**Homo sapiens ALDH1L1 (Cytosolic 10-formyltetrahydrofolate dehydrogenase) (entries 1 to 197 of 395)**

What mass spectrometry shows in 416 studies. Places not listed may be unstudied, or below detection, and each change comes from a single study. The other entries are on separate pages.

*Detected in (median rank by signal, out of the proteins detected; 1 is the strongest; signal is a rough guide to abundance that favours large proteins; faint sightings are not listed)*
• hepatocytes: #34 of 3500 (7 studies, 25 to 110)
• kidney tubulointerstitium: #48 of 6800 (1 study)
• pancreatic duct-like organoids: #46 of 3900 (1 study)
• liver: #64 of 4700 (20 studies, middle half 48 to 110)
• liver spheroids: #62 of 3700 (2 studies, 44 to 79)
• hepatocyte spheroids: #77 of 3200 (3 studies, 27 to 110)
• primary hepatocytes: #99 of 4900 (3 studies, 79 to 160)
• kidney cortex: #110 of 4600 (2 studies, 91 to 130)
• pericytes: #160 of 6500 (1 study)
• UMRC-2 cells: #110 of 2400 (1 study)
• pericytes (Homo sapiens with Human immunodeficiency virus 1 with Severe acute respiratory syndrome coronavirus 2): #180 of 6500 (1 study)
• brown adipocytes: #140 of 3100 (1 study)
• pericytes (Homo sapiens with Severe acute respiratory syndrome coronavirus 2): #210 of 6500 (1 study)
• metastatic pancreatic ductal adenocarcinoma tumor: #220 of 7000 (1 study)
• tubulointerstitium: #110 of 1300 (1 study)
• HepaRG cells: #170 of 2200 (3 studies, 35 to 180)
• adipocytes: #250 of 3700 (2 studies, 17 to 490)
• premotor cortex: #290 of 3700 (1 study)
• kidney: #260 of 2700 (10 studies, middle half 190 to 400)
• bile: #230 of 2000 (2 studies, 220 to 230)
• visceral adipose tissue: #240 of 2300 (3 studies, 130 to 250)
• blood: #160 of 950 (1 study)
• dorsolateral prefrontal cortex: #310 of 2800 (1 study)
• cerebellar cortex: #230 of 1500 (1 study)
• cerebellum: #380 of 3700 (5 studies, 170 to 680)
• urothelial cells (Homo sapiens with BK polyomavirus): #540 of 7500 (1 study)
• urothelial cells: #550 of 7500 (1 study)
• RERF-LC-KJ cells: #390 of 3300 (1 study)
• kidney tubules: #490 of 5000 (1 study)
• glioblastoma tumor: #400 of 3100 (1 study)
• medulla oblongata: #400 of 2900 (1 study)
• perirhinal cortex: #510 of 4900 (1 study)
• hippocampus: #480 of 4100 (4 studies, 200 to 1200)
• GP2d cells: #600 of 6200 (1 study)
• olfactory bulb: #420 of 3000 (2 studies, 220 to 630)
• temporal cortex: #540 of 4800 (2 studies, 410 to 660)
• brainstem: #500 of 4000 (1 study)
• thoracic aorta: #710 of 6800 (1 study)
• entorhinal cortex: #600 of 4800 (1 study)
• CA1 region of hippocampus: #630 of 5300 (1 study)
• middle temporal gyrus: #500 of 3200 (1 study)
• skull bone marrow: #590 of 4300 (1 study)
• occipital cortex: #550 of 3800 (1 study)
• tear fluid and conjunctival cells: #300 of 1100 (1 study)
• frontal cortex: #550 of 3500 (6 studies, 230 to 660)
• sensorimotor cortex: #540 of 3200 (1 study)
• temporal lobe: #580 of 3800 (1 study)
• testis: #720 of 5700 (1 study)
• white matter: #530 of 3100 (4 studies, 300 to 1200)
• cerebral cortex: #710 of 5500 (5 studies, 450 to 820)
• parietal cortex: #580 of 3700 (1 study)
• LS180 cells: #1000 of 11000 (1 study)
• nasal mucosa: #620 of 4000 (1 study)
• iris: #520 of 2800 (1 study)
• prefrontal cortex: #400 of 1600 (3 studies, 220 to 520)
• stool: #200 of 370 (1 study)
• brain: #700 of 4500 (4 studies, 530 to 1000)
• Huh1 cells: #820 of 5900 (2 studies, 720 to 920)
• Purkinje cells: #620 of 3400 (1 study)
• OCI-AML3 cells: #700 of 4100 (1 study)
• motor cortex: #630 of 3000 (1 study)
• myotubes: #580 of 2500 (1 study)
• type 2 skeletal muscle fibers: #510 of 1900 (1 study)
• amygdala: #490 of 1700 (1 study)
• breast milk: #260 of 460 (1 study)
• substantia nigra: #680 of 3200 (4 studies, 280 to 1100)
• meninges: #640 of 2800 (2 studies, 200 to 1100)
• RT-112 cells: #620 of 2600 (2 studies, 540 to 690)
• glomeruli: #710 of 3400 (2 studies, 480 to 950)
• dentate gyrus: #860 of 4900 (1 study)
• femoral artery: #770 of 3600 (1 study)
• subcutaneous adipose tissue: #720 of 3100 (4 studies, 220 to 1500)
• breast: #950 of 5000 (2 studies, 360 to 1500)
• cortical organoids: #950 of 4900 (2 studies, 330 to 1600)
• skeletal muscle: #650 of 2100 (16 studies, middle half 550 to 820)
• SaOS-2 cells: #1200 of 7000 (1 study)
• ocular surface: #570 of 1600 (1 study)
• urine: #680 of 2100 (4 studies, 560 to 790)
• tear fluid: #760 of 2700 (6 studies, 200 to 1200)
• high-grade glioma: #880 of 3500 (2 studies)
• hepatic stellate cells: #1300 of 6400 (1 study)
• lymph node perfusate: #620 of 1500 (1 study)
• adrenal gland: #1300 of 6300 (3 studies, 1000 to 1400)
• skeletal muscle fibers: #750 of 2200 (7 studies, 380 to 860)
• soleus muscle: #1100 of 4700 (2 studies, 720 to 1500)
• synovial membrane: #1400 of 7000 (1 study)
• glioblastoma: #990 of 3600 (3 studies, 650 to 2200)
• choroid plexus organoids: #1300 of 6300 (1 study)
• upper respiratory tract swabs (Homo sapiens with Severe acute respiratory syndrome coronavirus 2): #610 of 1200 (1 study)
• pancreatic stellate cells: #640 of 1300 (1 study)
• iPSC-derived astrocytes (Homo sapiens with JC polyomavirus): #1600 of 7600 (1 study)
• urinary bladder: #1000 of 3100 (2 studies, 470 to 1500)
• heart left ventricle: #1300 of 5500 (3 studies, 1000 to 1600)
• left atrium: #1400 of 5300 (1 study)
• pancreas: #1200 of 3600 (4 studies, 440 to 2700)
• type 1 skeletal muscle fibers: #870 of 1900 (1 study)
• muscle-tendon tissue: #1100 of 3000 (1 study)
• skull: #1300 of 4200 (2 studies, 1200 to 1400)
• colorectal tumor: #1700 of 7000 (2 studies, 1100 to 2300)
• mural thrombus: #860 of 1700 (1 study)
• pelvis: #1500 of 5400 (1 study)
• pancreatic islets: #1300 of 4100 (2 studies, 940 to 1700)
• vertebra: #1600 of 5700 (1 study)
• right atrium: #1500 of 5200 (2 studies, 1500 to 1600)
• SNU-475 cells: #700 of 1000 (1 study)
• synovial fibroblasts: #1700 of 6000 (1 study)
• AGS cells: #1600 of 5200 (2 studies, 1300 to 1800)
• HFF-1 cells: #1700 of 5400 (3 studies, 1500 to 2600)
• Ishikawa cells: #1700 of 5400 (2 studies, 1000 to 2300)
• nasal secretions: #860 of 1400 (1 study)
• articular chondrocytes: #2000 of 7200 (1 study)
• cytotrophoblast progenitor cells: #1300 of 2900 (1 study)
• cultured adipocytes: #1800 of 6000 (1 study)
• cartilage chondrocytes: #1300 of 3100 (1 study)
• colon organoids: #1400 of 3300 (1 study)
• exocrine pancreas: #1900 of 5800 (2 studies, 1600 to 2100)
• thyroid gland: #930 of 1400 (1 study)
• carotid atherosclerotic plaque: #1700 of 4400 (1 study)
• left ventricle: #1800 of 5000 (5 studies, 1200 to 4000)
• peripheral blood leukemia cells: #1900 of 5600 (2 studies, 1800 to 2100)
• skeletal muscle myotubes: #1500 of 3600 (1 study)
• MCF10A cells: #2000 of 6200 (2 studies, 2000 to 2100)
• adrenal medulla: #1300 of 2400 (1 study)
• left ventricle myocardium: #1300 of 2700 (1 study)
• colon: #1700 of 4400 (5 studies, 640 to 3600)
• renal proximal tubular epithelial cells (Homo sapiens with BK polyomavirus): #2100 of 6400 (1 study)
• UPMM2 cells: #1400 of 3000 (1 study)
• renal proximal tubular epithelial cells: #2100 of 6400 (1 study)
• HepG2 cells: #2100 of 6400 (18 studies, middle half 1600 to 2700)
• bone marrow stromal cells: #1100 of 1600 (1 study)
• myocardium: #1400 of 2800 (1 study)
• colorectal adenoma: #2200 of 6300 (2 studies, 1900 to 2400)
• sperm: #1900 of 5000 (4 studies, 1300 to 3500)
• COR-L24 cells: #2500 of 8500 (1 study)
• bone marrow mesenchymal stem cells: #1100 of 1700 (1 study)
• olfactory mucosa: #1600 of 3300 (1 study)
• colon mucosa: #1800 of 4200 (3 studies, 1200 to 2100)
• occipital artery: #1800 of 4200 (1 study)
• BT-20 cells: #2600 of 8100 (1 study)
• mitral valve: #1600 of 3000 (1 study)
• colon goblet cells: #2400 of 6800 (1 study)
• mesenchymal stem cells: #2100 of 5100 (2 studies, 1100 to 3000)
• right ventricle myocardium: #1500 of 2600 (1 study)
• bone marrow mesenchymal stromal cells: #2000 of 4800 (2 studies, 1400 to 2700)
• tonsil: #2100 of 5000 (1 study)
• exocrine pancreas parenchyma: #2200 of 5900 (1 study)
• KMS-34 cells: #2000 of 4700 (1 study)
• SW1990 cells: #2500 of 7000 (1 study)
• IMR-32 cells: #1700 of 3200 (1 study)
• interventricular septum: #2200 of 5400 (1 study)
• differentiated neural progenitor cells: #2300 of 5900 (1 study)
• thrombus: #1500 of 2300 (1 study)
• meningioma: #1400 of 2100 (1 study)
• enteroids: #2500 of 6300 (1 study)
• ovary: #1900 of 3600 (2 studies, 490 to 3200)
• skin fibroblasts: #2000 of 4100 (3 studies, 1200 to 2200)
• infrarenal aorta: #1500 of 2300 (1 study)
• KM12C cells: #2600 of 6800 (1 study)
• skin tumor: #2600 of 6500 (1 study)
• Ewing sarcoma cells: #2800 of 7300 (1 study)
• HepAD38 cells: #2200 of 4400 (1 study)
• bone marrow mesenchymal progenitor cells: #1900 of 3500 (1 study)
• HEK293T cells (Homo sapiens with Severe acute respiratory syndrome coronavirus 2): #2400 of 5200 (1 study)
• dermal fibroblasts: #1800 of 2900 (3 studies, 1400 to 2000)
• MV4-11 cells: #3100 of 8400 (2 studies, 2400 to 3800)
• bile duct: #2300 of 4600 (1 study)
• LS174T cells: #2700 of 6000 (1 study)
• Huh7 cells: #3300 of 9000 (4 studies, 2100 to 5800)
• HMy2.C1R cells: #3100 of 7700 (1 study)
• low-density neutrophils: #1900 of 3100 (1 study)
• heart: #2300 of 4300 (2 studies, 2200 to 2400)
• induced hepatocytes: #2700 of 5900 (1 study)
• Huh7 cells (Homo sapiens with Severe acute respiratory syndrome coronavirus 2): #2700 of 5900 (2 studies, 2400 to 3100)
• DLD-1 cells: #3400 of 9300 (2 studies, 2500 to 4400)
• temporal artery: #2300 of 4200 (1 study)
• pheochromocytoma cells: #2200 of 3600 (1 study)
• HEK293T cells: #2700 of 5400 (7 studies, 330 to 6900)
• melanoma: #3100 of 7300 (1 study)
• intestinal epithelial cell monolayers: #2700 of 5500 (1 study)
• rectal cancer: #2300 of 4000 (1 study)
• pancreatic stroma: #2700 of 5300 (1 study)
• foreskin fibroblasts: #2600 of 4900 (2 studies, 1400 to 3800)
• HT-29 cells: #3600 of 9400 (2 studies, 3200 to 4000)
• BT40 cells: #2500 of 4600 (1 study)
• U-87 MG cells: #3200 of 7400 (1 study)
• 1321N1 cells: #4000 of 11000 (1 study)
• skin: #2300 of 3700 (5 studies, 1300 to 3700)
• dental pulp stem cells: #2500 of 4400 (1 study)
• ovarian tumor: #3300 of 7300 (3 studies, 2900 to 5800)
• HFF-1 cells (Homo sapiens with Human betaherpesvirus 5): #2800 of 5100 (1 study)
• MelJuso cells: #2300 of 3400 (1 study)
• Caco-2 cells: #2900 of 5200 (1 study)
• intestinal organoid monolayers (Homo sapiens with microbial community): #3200 of 6300 (1 study)
• HCT116 cells: #4200 of 11000 (1 study)
• IMR-90 cells: #3500 of 7500 (1 study)
• bone marrow plasma cells: #2600 of 3900 (1 study)
• 22Rv1 cells: #3000 of 5200 (1 study)